# Bos taurus FASN, Fatty acid synthase

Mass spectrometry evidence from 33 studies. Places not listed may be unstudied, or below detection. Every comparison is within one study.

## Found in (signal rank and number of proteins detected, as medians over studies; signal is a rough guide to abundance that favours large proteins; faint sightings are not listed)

* MDBK cells | #23 of 3100 (1 study)
* MDBK cells (Bos taurus with Caprine alphaherpesvirus 1) | #24 of 3100 (1 study)
* milk (Bos mutus with Bos taurus) | #21 of 410 (1 study)
* rumen epithelium | #67 of 3000 (1 study)
* sour cream (microbial community with Bos taurus) | #31 of 400 (1 study)
* corpus luteum | #76 of 1700 (1 study)
* arcuate nucleus | #130 of 4300 (1 study)
* cottage cheese (microbial community with Bos taurus) | #60 of 700 (1 study)
* yogurt (microbial community with Bos taurus) | #55 of 580 (1 study)
* blastocyst | #130 of 2200 (2 studies, 70 to 180)
* testis | #210 of 4400 (1 study)
* foodcrust | #49 of 230 (1 study)
* milk | #75 of 400 (3 studies, 24 to 92)
* anterior pituitary | #250 of 3800 (1 study)
* Brie cheese (microbial community with Bos taurus) | #170 of 1400 (1 study)
* granulosa cells | #300 of 4100 (1 study)
* peripheral blood lymphocytes | #290 of 1900 (1 study)
* cerebral cortex | #260 of 1200 (1 study)
* oocytes | #230 of 840 (1 study)
* endometrial epithelial cells | #400 of 1700 (1 study)
* cumulus cells | #490 of 2100 (1 study)
* kefir (microbial community with Bos taurus) | #210 of 390 (1 study)
* kidney | #1100 of 5200 (1 study)
* myoblasts | #1100 of 4800 (1 study)
* submandibular gland | #940 of 3100 (1 study)
* skeletal muscle | #640 of 940 (1 study)

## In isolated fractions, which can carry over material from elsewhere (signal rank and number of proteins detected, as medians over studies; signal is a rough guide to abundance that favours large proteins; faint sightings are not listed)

* BL20 cells, extracellular vesicles (Bos taurus with Theileria annulata) | #25 of 810 (1 study)
* milk, extracellular vesicles | #32 of 500 (2 studies, 20 to 44)
* fetal bovine serum, small extracellular vesicles | #57 of 800 (1 study)
* infant formula, extracellular vesicles | #100 of 480 (1 study)
* uterine fluid, extracellular vesicles | #270 of 1600 (2 studies, 270 to 280)
* vitreous humor, extracellular vesicles | #250 of 970 (1 study)
* rod outer segments, membranes | #850 of 2900 (1 study)

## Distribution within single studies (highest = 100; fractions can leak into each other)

* blastocyst 100, 4-6 cell embryo 4

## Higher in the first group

* blastocyst vs 8-12 cell stage [pools of 4 in vivo-developed embryos from Holstein donor cows]: 12-fold (n=4)
* heat inactivation after EV depletion vs heat inactivation before EV depletion [small extracellular vesicles isolated by ultracentrifugation from foetal bovine serum]: 6.7-fold (n=3)
* pokeweed mitogen (48 h) vs unstimulated, in BNP immune deviant cows [peripheral blood lymphocytes of cows whose calves had bovine neonatal pancytopenia (immune deviant phenotype)]: 4.3-fold (n=2)

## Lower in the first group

* estrous cycle day >18 vs day 13-17 (regression) [corpus luteum of German Fleckvieh dairy cows]: 4.2-fold (n=8)
* conventional differentiation medium vs undifferentiated myoblasts in myoblast medium [primary bovine myoblast lines derived from skeletal muscle and expanded in culture]: 1.8-fold (n=2)

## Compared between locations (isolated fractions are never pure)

* outer cortex region 1 vs outer cortex region 2 [insoluble fraction of lens cortex fiber cells from bovine lenses]: 12-fold higher (n=4)
* outer cortex region 1 vs outer cortex region 2 [soluble fraction of lens cortex fiber cells from bovine lenses]: 3.3-fold higher (n=4)
* ovarian cortex vs ovarian medulla [Bos taurus decellularized extracellular matrix]: 1.8-fold higher (n=10)